PC 18:1_20:4;O3

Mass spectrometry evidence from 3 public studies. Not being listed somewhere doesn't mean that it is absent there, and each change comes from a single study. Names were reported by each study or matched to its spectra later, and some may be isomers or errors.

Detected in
* MDA-MB-231 cells (Homo sapiens) — 1 study
* liver (Mus musculus) — 1 study

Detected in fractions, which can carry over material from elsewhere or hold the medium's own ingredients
* skeletal muscle, mitochondria (Mus musculus) — 1 study

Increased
* human MDA-MB-231 breast cancer cells | 1 µM RSL3 (2 h) vs DMSO | 3.1x (n=6)
* human MDA-MB-231 breast cancer cells | 1 µM compound 1 (2 h) vs DMSO | 95x (n=3)
* human MDA-MB-231 breast cancer cells | 3 µM compound 1 (2 h) vs DMSO | 84x (n=3)
* human MDA-MB-231 breast cancer cells | 10 µM compound 1 (2 h) vs DMSO | 110x (n=3); this study has 3 more such comparisons

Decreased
* human MDA-MB-231 breast cancer cells | RSL3 plus ferrostatin-1 vs RSL3 alone, 1 µM RSL3 for 2 h | 7.1x (n=3)